Title: Protein content of the epidermis from unirradiated in vitro reconstructed human skin [1-309 of 1859]

Full-thickness human skin was reconstructed in vitro from keratinocytes on a dermal equivalent. The epidermis was then mechanically peeled off and digested for label-free proteomics. These samples are the untreated (unirradiated) controls from a study comparing far-UVC (222 nm) and conventional germicidal near-UVC (254 nm) light, collected at 0, 24 and 48 hours.

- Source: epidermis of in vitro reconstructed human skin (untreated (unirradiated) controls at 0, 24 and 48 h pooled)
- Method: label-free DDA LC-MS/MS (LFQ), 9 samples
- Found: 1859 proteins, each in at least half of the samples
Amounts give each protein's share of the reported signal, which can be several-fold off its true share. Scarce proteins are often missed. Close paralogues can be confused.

rank	gene name	protein	share (%)
1	KRT6A	Keratin, type II cytoskeletal 6A	22
2	KRT16	Keratin, type I cytoskeletal 16	14
3	KRT17	Keratin, type I cytoskeletal 17	9.6
4	KRT5	Keratin, type II cytoskeletal 5	7.7
5	SPRR1A	Cornifin-A	4
6	KRT14	Keratin, type I cytoskeletal 14	2.4
7	ACTG1	Actin, cytoplasmic 2	2.1
8	DSP	Desmoplakin	2
9	S100A8	Protein S100-A8	1.8
10	S100A9	Protein S100-A9	1.7
11	ANXA2/ANXA2P2	Annexin A2	1.7
12	IVL	Involucrin	1.6
13	HSPB1	Heat shock protein beta-1	1.4
14	ANXA1	Annexin A1	1.3
15	KRT13	Keratin, type I cytoskeletal 13	1.3
16	KRT6B	Keratin, type II cytoskeletal 6B	0.97
17	KRT10	Keratin, type I cytoskeletal 10	0.96
18	SFN	14-3-3 protein sigma	0.91
19	SPRR2D/SPRR2B	Small proline-rich protein 2D	0.81
20	S100A11	Protein S100-A11	0.75
21	YWHAZ	14-3-3 protein zeta/delta	0.55
22	S100A6	Protein S100-A6	0.52
23	AHNAK	Neuroblast differentiation-associated protein AHNAK	0.46
24	KRT7	Keratin, type II cytoskeletal 7	0.44
25	FLNB	Filamin-B	0.43
26	MYH9	Myosin-9	0.42
27	PLEC	Plectin	0.39
28	KRT19	Keratin, type I cytoskeletal 19	0.39
29	JUP	Junction plakoglobin	0.34
30	PPL	Periplakin	0.33
31	EEF1A1P5/EEF1A1	Putative elongation factor 1-alpha-like 3	0.32
32	PKM	Pyruvate kinase PKM	0.3
33	GAPDH	Glyceraldehyde-3-phosphate dehydrogenase	0.28
34	TUBB4B	Tubulin beta-4B chain	0.25
35	S100A7	Protein S100-A7	0.25
36	LDHA	L-lactate dehydrogenase A chain	0.25
37	EVPL	Envoplakin	0.23
38	PKP1	Plakophilin-1	0.22
39	TUBA1C	Tubulin alpha-1C chain	0.22
40	LGALS7	Galectin-7	0.2
41	HSP90AB1	Heat shock protein HSP 90-beta	0.2
42	KRT1	Keratin, type II cytoskeletal 1	0.19
43	LMNA	Prelamin-A/C	0.19
44	FABP5	Fatty acid-binding protein 5	0.19
45	ACTN4	Alpha-actinin-4	0.17
46	S100A14	Protein S100-A14	0.17
47	SERPINB3	Serpin B3	0.16
48	SERPINB5	Serpin B5	0.16
49	EEF2	Elongation factor 2	0.16
50	KRT15	Keratin, type I cytoskeletal 15	0.15
51	H2BC13/H2BC14/H2BC15/…	Histone H2B type 1-L	0.15
52	S100A2	Protein S100-A2	0.15
53	VIM	Vimentin	0.15
54	GSTP1	Glutathione S-transferase P	0.15
55	ENO1	Alpha-enolase	0.14
56	RPS3A	Small ribosomal subunit protein eS1	0.13
57	HSPA8	Heat shock cognate 71 kDa protein	0.13
58	SCEL	Sciellin	0.13
59	PYGB	Glycogen phosphorylase, brain form	0.13
60	CLTC	Clathrin heavy chain 1	0.13
61	KRT4	Keratin, type II cytoskeletal 4	0.12
62	H4C1	Histone H4	0.12
63	ALDOA	Fructose-bisphosphate aldolase A	0.12
64	FASN	Fatty acid synthase	0.11
65	H2AC20/H2AC18	Histone H2A type 2-C	0.11
66	A2ML1	Alpha-2-macroglobulin-like protein 1	0.11
67	SLC25A5	ADP/ATP translocase 2	0.1
68	HERC1	Probable E3 ubiquitin-protein ligase HERC1	0.096
69	VCP	Transitional endoplasmic reticulum ATPase	0.095
70	YWHAQ	14-3-3 protein theta	0.091
71	ALDH1A3	Retinaldehyde dehydrogenase 3	0.089
72	ACLY	ATP-citrate synthase	0.087
73	PRDX1	Peroxiredoxin-1	0.087
74	DSG3	Desmoglein-3	0.085
75	H3C15	Histone H3.2	0.084
76	GSN	Gelsolin	0.083
77	PPIA	Peptidyl-prolyl cis-trans isomerase A	0.083
78	SPRR1B	Cornifin-B	0.083
79	S100P	Protein S100-P	0.083
80	ACTA1/ACTC1/ACTG2/…	Actin, alpha skeletal muscle	0.081
81	HSPA5	Endoplasmic reticulum chaperone BiP	0.081
82	MYL6	Myosin light polypeptide 6	0.076
83	HSP90AA1	Heat shock protein HSP 90-alpha	0.073
84	IQGAP1	Ras GTPase-activating-like protein IQGAP1	0.072
85	P4HB	Protein disulfide-isomerase	0.07
86	RPL4	Large ribosomal subunit protein uL4	0.069
87	LGALS1	Galectin-1	0.069
88	FLNA	Filamin-A	0.068
89	SPRR3	Small proline-rich protein 3	0.067
90	YWHAB	14-3-3 protein beta/alpha	0.066
91	MSN	Moesin	0.064
92	YWHAE	14-3-3 protein epsilon	0.063
93	ATP5F1A	ATP synthase F(1) complex subunit alpha, mitochondrial	0.061
94	KTN1	Kinectin	0.061
95	ATP5F1B	ATP synthase F(1) complex subunit beta, mitochondrial	0.059
96	PI3	Elafin	0.057
97	TRIM29	Tripartite motif-containing protein 29	0.056
98	S100A16	Protein S100-A16	0.055
99	HSPA1B/HSPA1A	Heat shock 70 kDa protein 1B	0.054
100	PDIA3	Protein disulfide-isomerase A3	0.054
101	CFL1	Cofilin-1	0.053
102	CAP1	Adenylyl cyclase-associated protein 1	0.053
103	H1-0	Histone H1.0	0.052
104	TXN	Thioredoxin	0.052
105	HSPD1	60 kDa heat shock protein, mitochondrial	0.051
106	SERPINB1	Leukocyte elastase inhibitor	0.05
107	MYL12A/MYL12B/MYL9	Myosin regulatory light chain 12A	0.048
108	EPPK1	Epiplakin	0.048
109	PGAM1	Phosphoglycerate mutase 1	0.048
110	HSPA6/HSPA7	Heat shock 70 kDa protein 6	0.046
111	S100A10	Protein S100-A10	0.046
112	RPS18	Small ribosomal subunit protein uS13	0.046
113	EIF4A1	Eukaryotic initiation factor 4A-I	0.045
114	PGK1	Phosphoglycerate kinase 1	0.044
115	HSP90B1	Endoplasmin	0.043
116	TPI1	Triosephosphate isomerase	0.043
117	HNRNPA2B1	Heterogeneous nuclear ribonucleoproteins A2/B1	0.042
118	RPS2	Small ribosomal subunit protein uS5	0.042
119	RNH1	Ribonuclease inhibitor	0.042
120	TPM3	Tropomyosin alpha-3 chain	0.042
121	PLS3	Plastin-3	0.042
122	RAB10	Ras-related protein Rab-10	0.042
123	KRT18	Keratin, type I cytoskeletal 18	0.041
124	CTTN	Src substrate cortactin	0.041
125	ACTN1	Alpha-actinin-1	0.04
126	KRT8	Keratin, type II cytoskeletal 8	0.04
127	ACTB	Actin, cytoplasmic 1	0.04
128	TUBB	Tubulin beta chain	0.04
129	VDAC2	Non-selective voltage-gated ion channel VDAC2	0.039
130	RPL7	Large ribosomal subunit protein uL30	0.039
131	RPL6	Large ribosomal subunit protein eL6	0.039
132	ACTR3	Actin-related protein 3	0.039
133	TAGLN2	Transgelin-2	0.039
134	TUBA4A	Tubulin alpha-4A chain	0.039
135	CKAP4	Cytoskeleton-associated protein 4	0.038
136	RPS4X	Small ribosomal subunit protein eS4, X isoform	0.037
137	RPS27A	Ubiquitin-ribosomal protein eS31 fusion protein	0.037
138	DYNC1H1	Cytoplasmic dynein 1 heavy chain 1	0.037
139	RPSA	Small ribosomal subunit protein uS2	0.037
140	RPS3	Small ribosomal subunit protein uS3	0.036
141	KIF5B	Kinesin-1 heavy chain	0.036
142	TPM4	Tropomyosin alpha-4 chain	0.036
143	RPL10	Large ribosomal subunit protein uL16	0.035
144	LCN2	Neutrophil gelatinase-associated lipocalin	0.035
145	SERPINB2	Plasminogen activator inhibitor 2	0.034
146	DYNLL1	Dynein light chain 1, cytoplasmic	0.034
147	BCAP31	B-cell receptor-associated protein 31	0.034
148	CSTB	Cystatin-B	0.034
149	RPS8	Small ribosomal subunit protein eS8	0.034
150	CALML5	Calmodulin-like protein 5	0.034
151	PKP3	Plakophilin-3	0.033
152	MDH2	Malate dehydrogenase, mitochondrial	0.033
153	RPL3	Large ribosomal subunit protein uL3	0.033
154	YWHAG	14-3-3 protein gamma	0.033
155	EEF1G	Elongation factor 1-gamma	0.032
156	CLTB	Clathrin light chain B	0.031
157	NAMPT	Nicotinamide phosphoribosyltransferase	0.031
158	SLPI	Antileukoproteinase	0.03
159	ATP2A2	Sarcoplasmic/endoplasmic reticulum calcium ATPase 2	0.03
160	POF1B	Protein POF1B	0.03
161	MAP4	Microtubule-associated protein 4	0.03
162	MVP	Major vault protein	0.03
163	PDCD6IP	Programmed cell death 6-interacting protein	0.03
164	TGM1	Protein-glutamine gamma-glutamyltransferase K	0.03
165	RAB11B	Ras-related protein Rab-11B	0.03
166	RHCG	Ammonium transporter Rh type C	0.029
167	PCBP1	Poly(rC)-binding protein 1	0.029
168	PFN1	Profilin-1	0.029
169	ZNF185	Zinc finger protein 185	0.029
170	SPTAN1	Spectrin alpha chain, non-erythrocytic 1	0.028
171	LGALS3	Galectin-3	0.028
172	RACK1	Small ribosomal subunit protein RACK1	0.028
173	ANXA3	Annexin A3	0.028
174	RPLP0	Large ribosomal subunit protein uL10	0.027
175	AHNAK2	Protein AHNAK2	0.027
176	RPL13	Large ribosomal subunit protein eL13	0.027
177	HNRNPU	Heterogeneous nuclear ribonucleoprotein U	0.027
178	VDAC1	Non-selective voltage-gated ion channel VDAC1	0.026
179	EZR	Ezrin	0.026
180	RPS9	Small ribosomal subunit protein uS4	0.026
181	RPL7A	Large ribosomal subunit protein eL8	0.025
182	CANX	Calnexin	0.025
183	CCT7	T-complex protein 1 subunit eta	0.025
184	RPS27	Small ribosomal subunit protein eS27	0.025
185	NPEPPS	Puromycin-sensitive aminopeptidase	0.025
186	RPL31	Large ribosomal subunit protein eL31	0.024
187	GLUL	Glutamine synthetase	0.024
188	ERO1A	ERO1-like protein alpha	0.024
189	SH3BGRL3	SH3 domain-binding glutamic acid-rich-like protein 3	0.024
190	RPS16	Small ribosomal subunit protein uS9	0.024
191	H1-4	Histone H1.4	0.024
192	CD59	CD59 glycoprotein	0.024
193	SQOR	Sulfide:quinone oxidoreductase, mitochondrial	0.023
194	CAPN1	Calpain-1 catalytic subunit	0.023
195	BARGIN/SH3BP1	Bargin	0.023
196	CTNNA1	Catenin alpha-1	0.023
197	HNRNPK	Heterogeneous nuclear ribonucleoprotein K	0.023
198	RAB1A	Ras-related protein Rab-1A	0.023
199	ACTR2	Actin-related protein 2	0.023
200	PRPF8	Pre-mRNA-processing-splicing factor 8	0.022
201	NCCRP1	F-box only protein 50	0.022
202	DDX3X	ATP-dependent RNA helicase DDX3X	0.022
203	SLC25A3	Solute carrier family 25 member 3	0.022
204	ANXA5	Annexin A5	0.022
205	WDR1	WD repeat-containing protein 1	0.021
206	AHCY	Adenosylhomocysteinase	0.021
207	CALM3/CALM2/CALM1	Calmodulin-3	0.021
208	CAST	Calpastatin	0.02
209	HADHB	Trifunctional enzyme subunit beta, mitochondrial	0.02
210	PGD	6-phosphogluconate dehydrogenase, decarboxylating	0.02
211	TACSTD2	Tumor-associated calcium signal transducer 2	0.02
212	RPL18	Large ribosomal subunit protein eL18	0.02
213	DSC2	Desmocollin-2	0.019
214	CCT3	T-complex protein 1 subunit gamma	0.019
215	RTN4	Reticulon-4	0.019
216	CAPZB	F-actin-capping protein subunit beta	0.019
217	ANXA11	Annexin A11	0.019
218	RPL10A	Large ribosomal subunit protein uL1	0.019
219	CLIC1	Chloride intracellular channel protein 1	0.019
220	RPL19	Large ribosomal subunit protein eL19	0.019
221	GDI2	Rab GDP dissociation inhibitor beta	0.018
222	RPLP2	Large ribosomal subunit protein P2	0.018
223	TSPO	Translocator protein	0.018
224	RPS15A	Small ribosomal subunit protein uS8	0.018
225	KRT78	Keratin, type II cytoskeletal 78	0.018
226	RPS19	Small ribosomal subunit protein eS19	0.018
227	RPL8	Large ribosomal subunit protein uL2	0.017
228	FN1	Fibronectin	0.017
229	PPP2R1A	Serine/threonine-protein phosphatase 2A 65 kDa regulatory subunit A alpha isoform	0.017
230	RPL11	Large ribosomal subunit protein uL5	0.017
231	RPL23	Large ribosomal subunit protein uL14	0.017
232	GLTP	Glycolipid transfer protein	0.017
233	ATP1A1	Sodium/potassium-transporting ATPase subunit alpha-1	0.017
234	ARF1/ARF3	ADP-ribosylation factor 1	0.017
235	RPL29	Large ribosomal subunit protein eL29	0.017
236	RPS14	Small ribosomal subunit protein uS11	0.016
237	CCT8	T-complex protein 1 subunit theta	0.016
238	RPL36	Large ribosomal subunit protein eL36	0.016
239	KPNB1	Importin subunit beta-1	0.016
240	CCT5	T-complex protein 1 subunit epsilon	0.016
241	RPL34	Large ribosomal subunit protein eL34	0.015
242	DSTN	Destrin	0.015
243	UBA1	Ubiquitin-like modifier-activating enzyme 1	0.015
244	RPL12	Large ribosomal subunit protein uL11	0.015
245	HADHA	Trifunctional enzyme subunit alpha, mitochondrial	0.015
246	RPS26	Small ribosomal subunit protein eS26	0.015
247	LDHB	L-lactate dehydrogenase B chain	0.015
248	CMPK1	UMP-CMP kinase	0.015
249	TUBA1B	Tubulin alpha-1B chain	0.015
250	KRT80	Keratin, type II cytoskeletal 80	0.015
251	MACF1	Microtubule-actin cross-linking factor 1, isoforms 1/2/3/4/5	0.015
252	TUBB6	Tubulin beta-6 chain	0.015
253	RAB6A	Ras-related protein Rab-6A	0.015
254	RPS25	Small ribosomal subunit protein eS25	0.015
255	ANXA4	Annexin A4	0.015
256	CS	Citrate synthase, mitochondrial	0.015
257	PYGL	Glycogen phosphorylase, liver form	0.015
258	SPTBN1	Spectrin beta chain, non-erythrocytic 1	0.014
259	CAPZA1	F-actin-capping protein subunit alpha-1	0.014
260	HK1	Hexokinase-1	0.014
261	RPL14	Large ribosomal subunit protein eL14	0.014
262	RRBP1	Ribosome-binding protein 1	0.014
263	PABPC1	Polyadenylate-binding protein 1	0.014
264	TNKS1BP1	182 kDa tankyrase-1-binding protein	0.014
265	CTSD	Cathepsin D	0.014
266	EIF5A/EIF5AL1	Eukaryotic translation initiation factor 5A-1	0.014
267	LTA4H	Leukotriene A-4 hydrolase	0.014
268	IL1RN	Interleukin-1 receptor antagonist protein	0.014
269	TMED10	Transmembrane emp24 domain-containing protein 10	0.014
270	CRABP2	Cellular retinoic acid-binding protein 2	0.013
271	RPN1	Dolichyl-diphosphooligosaccharide--protein glycosyltransferase subunit 1	0.013
272	DSG1	Desmoglein-1	0.013
273	HNRNPM	Heterogeneous nuclear ribonucleoprotein M	0.013
274	RASAL1	RasGAP-activating-like protein 1	0.013
275	NPM1	Nucleophosmin	0.013
276	CAPG	Macrophage-capping protein	0.013
277	LAD1	Ladinin-1	0.013
278	RPS11	Small ribosomal subunit protein uS17	0.013
279	PRDX2	Peroxiredoxin-2	0.013
280	VCL	Vinculin	0.013
281	GARS1	Glycine--tRNA ligase	0.013
282	FSCN1	Fascin	0.013
283	RAN	GTP-binding nuclear protein Ran	0.013
284	ARPC3	Actin-related protein 2/3 complex subunit 3	0.013
285	EEF1D	Elongation factor 1-delta	0.013
286	HNRNPA0	Heterogeneous nuclear ribonucleoprotein A0	0.013
287	MACROH2A1	Core histone macro-H2A.1	0.013
288	RPS7	Small ribosomal subunit protein eS7	0.012
289	RPL24	Large ribosomal subunit protein eL24	0.012
290	PLIN3	Perilipin-3	0.012
291	NDRG1	Protein NDRG1	0.012
292	SERPINB13	Serpin B13	0.012
293	AKR1B1	Aldo-keto reductase family 1 member B1	0.012
294	RPL23A	Large ribosomal subunit protein uL23	0.012
295	RPS6	Small ribosomal subunit protein eS6	0.012
296	IDH1	Isocitrate dehydrogenase [NADP] cytoplasmic	0.012
297	CTNNB1	Catenin beta-1	0.012
298	PPIB	Peptidyl-prolyl cis-trans isomerase B	0.012
299	ARPC2	Actin-related protein 2/3 complex subunit 2	0.012
300	HSPA9	Stress-70 protein, mitochondrial	0.012
301	TKT	Transketolase	0.012
302	CYB5R1	NADH-cytochrome b5 reductase 1	0.012
303	RPL27A	Large ribosomal subunit protein uL15	0.012
304	TUBB2A/TUBB2B	Tubulin beta-2A chain	0.012
305	ACSL1	Long-chain-fatty-acid--CoA ligase 1	0.012
306	PHB2	Prohibitin-2	0.012
307	RPS29	Small ribosomal subunit protein uS14	0.012
308	HNRNPC	Heterogeneous nuclear ribonucleoproteins C1/C2	0.012
309	CCT4	T-complex protein 1 subunit delta	0.012

Keratins of basal and activated keratinocytes (KRT6A, KRT16, KRT17, KRT5, KRT14) lead the list. Cornified-envelope precursors such as cornifin-A, involucrin, envoplakin and periplakin follow, along with the S100A8/S100A9 pair. The differentiation keratins KRT1 and KRT10 rank well below the leading keratins, and the simple-epithelial keratins KRT7 and KRT19 are detected, a pattern typical of cultured skin equivalents rather than native adult epidermis.